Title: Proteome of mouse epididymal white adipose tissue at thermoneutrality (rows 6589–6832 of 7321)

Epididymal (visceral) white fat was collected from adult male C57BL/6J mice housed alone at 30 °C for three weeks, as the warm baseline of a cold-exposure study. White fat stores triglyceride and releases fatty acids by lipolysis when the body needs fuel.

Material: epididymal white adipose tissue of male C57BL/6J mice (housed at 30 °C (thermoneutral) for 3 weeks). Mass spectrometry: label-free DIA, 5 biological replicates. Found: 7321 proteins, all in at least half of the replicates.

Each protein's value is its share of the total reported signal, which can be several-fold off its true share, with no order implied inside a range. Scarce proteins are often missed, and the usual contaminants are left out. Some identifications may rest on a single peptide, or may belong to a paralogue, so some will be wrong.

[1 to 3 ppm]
Abca7 (ATP-binding cassette sub-family A member 7); Ahsp (Alpha-hemoglobin-stabilizing protein); Aif1l (Allograft inflammatory factor 1-like); Akap3 (A-kinase anchor protein 3); Akt3 (RAC-gamma serine/threonine-protein kinase); Amotl1 (Angiomotin-like protein 1); Antkmt (Adenine nucleotide translocase lysine N-methyltransferase); Antxr1 (Anthrax toxin receptor 1); Anxa13 (Annexin A13); Apba1 (Amyloid-beta A4 precursor protein-binding family A member 1); Arhgap42 (Rho GTPase-activating protein 42); Arhgef15 (Rho guanine nucleotide exchange factor 15); Arhgef17 (Rho guanine nucleotide exchange factor 17); Arid2 (AT-rich interactive domain-containing protein 2); Arl6ip6 (ADP-ribosylation factor-like protein 6-interacting protein 6); Aspg (60 kDa lysophospholipase); Atad2 (ATPase family AAA domain-containing protein 2); Atat1 (Alpha-tubulin N-acetyltransferase 1); Atf7ip (Activating transcription factor 7-interacting protein 1); Atpsckmt (ATP synthase subunit C lysine N-methyltransferase); Atxn1l (Ataxin-1-like); B3galt6 (Beta-1,3-galactosyltransferase 6); Bcl9l (B-cell CLL/lymphoma 9-like protein); Btk (Tyrosine-protein kinase BTK); C1rl (Complement C1r subcomponent-like protein); Ca14 (Carbonic anhydrase 14); Ccnt1 (Cyclin-T1); Ccr1 (C-C chemokine receptor type 1).
Cdk14/Cdk16 (Cyclin-dependent kinase 14); Cdkal1 (Threonylcarbamoyladenosine tRNA methylthiotransferase); Cdkn1c (Cyclin-dependent kinase inhibitor 1C); Ceacam2 (Cell adhesion molecule CEACAM2); Cela2a (Chymotrypsin-like elastase family member 2A); Cgrrf1 (Cell growth regulator with RING finger domain protein 1); Chrdl1 (Chordin-like protein 1); Clec14a (C-type lectin domain family 14 member A); Clec7a (C-type lectin domain family 7 member A); Colq (Acetylcholinesterase collagenic tail peptide); Crlf2 (Cytokine receptor-like factor 2); Ctdnep1 (CTD nuclear envelope phosphatase 1); Ctrb1 (Chymotrypsinogen B); Cttnbp2 (Cortactin-binding protein 2); Cuedc1 (CUE domain-containing protein 1); Cyp2c23 (Cytochrome P450 2C44); Cyp4a14 (Cytochrome P450 4A14); Cyth1 (Cytohesin-1); Dapk2 (Death-associated protein kinase 2); Dcaf6 (DDB1- and CUL4-associated factor 6); Ddx27 (Probable ATP-dependent RNA helicase DDX27); Dennd3 (DENN domain-containing protein 3); Dicer1 (Endoribonuclease Dicer); Dipk1a (Divergent protein kinase domain 1A); Dlg5 (Disks large homolog 5); Dnase1l1 (Deoxyribonuclease-1-like 1); Eed (Polycomb protein EED); Efna1 (Ephrin-A1).
Ehbp1 (EH domain-binding protein 1); Ehmt2 (Histone-lysine N-methyltransferase EHMT2); Epg5 (Ectopic P granules protein 5 homolog); Etnk1 (Ethanolamine kinase 1); Faah (Fatty-acid amide hydrolase 1); Farp2 (FERM, ARHGEF and pleckstrin domain-containing protein 2); Flt4 (Vascular endothelial growth factor receptor 3); Fscb (Fibrous sheath CABYR-binding protein); Gadd45gip1 (Large ribosomal subunit protein mL64); Gas2l1 (GAS2-like protein 1); Gatad2a (Transcriptional repressor p66 alpha); Gatb (Glutamyl-tRNA(Gln) amidotransferase subunit B, mitochondrial); Gemin7 (Gem-associated protein 7); Gfod1 (Glucose-fructose oxidoreductase domain-containing protein 1); Gipc2 (PDZ domain-containing protein GIPC2); Gna14 (Guanine nucleotide-binding protein subunit alpha-14); Gngt2 (Guanine nucleotide-binding protein G(I)/G(S)/G(O) subunit gamma-T2); Gprc5c (G-protein coupled receptor family C group 5 member C); Gps2 (G protein pathway suppressor 2); Gtf2h2 (General transcription factor IIH subunit 2); Gtpbp6 (Putative GTP-binding protein 6); H2-T23 (H-2 class I histocompatibility antigen, D-37 alpha chain); Hao1 (2-Hydroxyacid oxidase 1); Hcar2 (Hydroxycarboxylic acid receptor 2); Hdgfl2 (Hepatoma-derived growth factor-related protein 2); Helb (DNA helicase B); Hpf1 (Histone PARylation factor 1); Hs2st1 (Heparan sulfate 2-O-sulfotransferase 1).
Ifit2 (Interferon-induced protein with tetratricopeptide repeats 2); Ift27 (Intraflagellar transport protein 27 homolog); Ift70b (Intraflagellar transport protein 70B); Igf1 (Insulin-like growth factor 1); Igfbp5 (Insulin-like growth factor-binding protein 5); Ik (Protein Red); Ikzf3/Ikzf1 (Zinc finger protein Aiolos); Ilrun (Protein ILRUN); Ints6 (Integrator complex subunit 6); Irag1 (Inositol 1,4,5-triphosphate receptor associated 1); Irag2 (Inositol 1,4,5-triphosphate receptor associated 2); Irf5 (Interferon regulatory factor 5); Itm2c (Integral membrane protein 2C); Jkamp (JNK1/MAPK8-associated membrane protein); Katnal1 (Katanin p60 ATPase-containing subunit A-like 1); Kel (Kell blood group glycoprotein homolog); Kiaa1671 (Uncharacterized protein KIAA1671); Kpna2 (Importin subunit alpha-1); Lcn5 (Epididymal-specific lipocalin-5); Lemd1 (LEM domain-containing protein 1); Lemd3 (Inner nuclear membrane protein Man1); Lrrc41 (Leucine-rich repeat-containing protein 41); Lsg1 (Large subunit GTPase 1 homolog); Ltbr (Tumor necrosis factor receptor superfamily member 3); Ly75 (Lymphocyte antigen 75); Ly86 (Lymphocyte antigen 86); Lyst (Lysosomal-trafficking regulator); Madd (MAP kinase-activating death domain protein).
Malsu1 (Mitochondrial assembly of ribosomal large subunit protein 1); Map2k7 (Dual specificity mitogen-activated protein kinase kinase 7); Map6 (Microtubule-associated protein 6); Mapkapk3 (MAP kinase-activated protein kinase 3); Mcm6 (DNA replication licensing factor MCM6); Med12 (Mediator of RNA polymerase II transcription subunit 12); Med21 (Mediator of RNA polymerase II transcription subunit 21); Med22 (Mediator of RNA polymerase II transcription subunit 22); Mef2d (Myocyte-specific enhancer factor 2D); Meox2 (Homeobox protein MOX-2); Mon1b (Vacuolar fusion protein MON1 homolog B); Mras (Ras-related protein M-Ras); Mrpl57 (Large ribosomal subunit protein mL63); Mrps18a (Large ribosomal subunit protein mL66); Mtmr14 (Phosphatidylinositol-3,5-bisphosphate 3-phosphatase MTMR14); Mto1 (5-taurinomethyluridine-[tRNA] synthase subunit MTO1, mitochondrial); Mvb12b (Multivesicular body subunit 12B); Myo19 (Unconventional myosin-XIX); Myo7a (Unconventional myosin-VIIa); Naa16 (N-alpha-acetyltransferase 16, NatA auxiliary subunit); Nadsyn1 (Glutamine-dependent NAD(+) synthetase); Ncaph (Condensin complex subunit 2); Ncoa3 (Nuclear receptor coactivator 3); Nelfe (Negative elongation factor E); Nmnat1 (Nicotinamide/nicotinic acid mononucleotide adenylyltransferase 1); Nnat (Neuronatin); Nr2c2ap (Nuclear receptor 2C2-associated protein); Nsmaf (Protein FAN).
Nufip2 (FMR1-interacting protein NUFIP2); Oaf (Out at first protein homolog); Ogfod1 (Prolyl 3-hydroxylase OGFOD1); Otulinl (Inactive ubiquitin thioesterase OTULINL); Oxct2a (Succinyl-CoA:3-ketoacid coenzyme A transferase 2A, mitochondrial); Oxld1 (Oxidoreductase-like domain-containing protein 1); P01674 (Ig kappa chain V-III region PC 2154); P01750 (Ig heavy chain V region 102); P01819 (Ig heavy chain V region MOPC 141); Pacc1 (Proton-activated chloride channel); Pak4 (Serine/threonine-protein kinase PAK 4); Pcid2 (PCI domain-containing protein 2); Pde4dip (Myomegalin); Pdk4 ([Pyruvate dehydrogenase (acetyl-transferring)] kinase isozyme 4, mitochondrial); Pex2 (Peroxisome biogenesis factor 2); Phactr4 (Phosphatase and actin regulator 4); Phldb2 (Pleckstrin homology-like domain family B member 2); Pias1/Pias2 (E3 SUMO-protein ligase PIAS1); Piezo2 (Piezo-type mechanosensitive ion channel component 2); Pigh (Phosphatidylinositol N-acetylglucosaminyltransferase subunit H); Pigx (GPI alpha-1,4-mannosyltransferase I, stabilizing subunit); Pirb (Paired immunoglobulin-like receptor B); Pja1 (E3 ubiquitin-protein ligase Praja-1); Pkd2 (Polycystin-2); Plekha3 (Pleckstrin homology domain-containing family A member 3); Pnpla7 (Patatin-like phospholipase domain-containing protein 7); Ppp1r37 (Protein phosphatase 1 regulatory subunit 37); Ppp4r3b (Serine/threonine-protein phosphatase 4 regulatory subunit 3B).
Prex1 (Phosphatidylinositol 3,4,5-trisphosphate-dependent Rac exchanger 1 protein); Prmt3 (Protein arginine N-methyltransferase 3); Prmt7 (Protein arginine N-methyltransferase 7); Prnd (Prion-like protein doppel); Prpf38a (Pre-mRNA-splicing factor 38A); Q91WD4 (UPF0415 protein C7orf25 homolog); Q91WE4 (UPF0729 protein C18orf32 homolog); Q9CRW3 (UPF0538 protein C2orf76 homolog); Q9D937 (Uncharacterized protein C11orf98 homolog); R3hcc1l (Coiled-coil domain-containing protein R3HCC1L); Rab3ip (Rab-3A-interacting protein); Rasl12 (Ras-like protein family member 12); Raver2 (Ribonucleoprotein PTB-binding 2); Rcor1 (REST corepressor 1); Rgs18 (Regulator of G-protein signaling 18); Rhod (Rho-related GTP-binding protein RhoD); Rhpn2 (Rhophilin-2); Rpp40 (Ribonuclease P protein subunit p40); Rrp1 (Ribosomal RNA processing protein 1 homolog A); Rrp12 (RRP12-like protein); Sacs (Sacsin); Samd4b (Protein Smaug homolog 2); Sap30l (Histone deacetylase complex subunit SAP30L); Scara3 (Scavenger receptor class A member 3); Senp8 (Sentrin-specific protease 8); Serf2 (Small EDRK-rich factor 2); Sesn1 (Sestrin-1); Sirt1 (NAD-dependent protein deacetylase sirtuin-1).
Sirt3 (NAD-dependent protein deacetylase sirtuin-3); Sirt4 (NAD-dependent protein lipoamidase sirtuin-4, mitochondrial); Slc17a5 (Sialin); Slc18b1 (MFS-type transporter SLC18B1); Slc2a8 (Solute carrier family 2, facilitated glucose transporter member 8); Slc30a6 (Zinc transporter 6); Slc8a1 (Sodium/calcium exchanger 1); Smg8 (Nonsense-mediated mRNA decay factor SMG8); Smoc2 (SPARC-related modular calcium-binding protein 2); Sp1 (Transcription factor Sp1); Stard13 (StAR-related lipid transfer protein 13); Stard3nl (STARD3 N-terminal-like protein); Steep1 (STING ER exit protein); Tafazzin (Tafazzin); Tcp11l2 (T-complex protein 11-like protein 2); Tdrd3 (Tudor domain-containing protein 3); Terf2ip (Telomeric repeat-binding factor 2-interacting protein 1); Thsd7a (Thrombospondin type-1 domain-containing protein 7A); Tie1 (Tyrosine-protein kinase receptor Tie-1); Tlcd2 (TLC domain-containing protein 2); Tm4sf1 (Transmembrane 4 L6 family member 1); Tm6sf1 (Transmembrane 6 superfamily member 1); Tmem179b (Transmembrane protein 179B); Tmem231 (Transmembrane protein 231); Traf7 (E3 ubiquitin-protein ligase TRAF7); Trhde (Thyrotropin-releasing hormone-degrading ectoenzyme); Trim24 (Transcription intermediary factor 1-alpha); Trim34a (E3 ubiquitin-protein ligase TRIM34A).
Trmt44 (Probable tRNA (uracil-O(2)-)-methyltransferase); Tspan31 (Tetraspanin-31); Txnl4b (Thioredoxin-like protein 4B); Urad (2-oxo-4-hydroxy-4-carboxy-5-ureidoimidazoline decarboxylase); Urgcp (Up-regulator of cell proliferation); Vrk3 (Serine/threonine-protein kinase VRK3); Wasf1 (Actin-binding protein WASF1); Wiz (Protein Wiz); Wwp2 (NEDD4-like E3 ubiquitin-protein ligase WWP2); Xaf1 (XIAP-associated factor 1); Xrcc1 (DNA repair protein XRCC1); Xxylt1 (Xyloside xylosyltransferase 1); Zbp1 (Z-DNA-binding protein 1); Zc3h11a (Zinc finger CCCH domain-containing protein 11A); Zdhhc3 (Palmitoyltransferase ZDHHC3); Zfyve27 (Protrudin); Zmym2 (Zinc finger MYM-type protein 2); Znf22 (Zinc finger protein 22); Znf638 (Zinc finger protein 638); Zyg11b (Protein zyg-11 homolog B).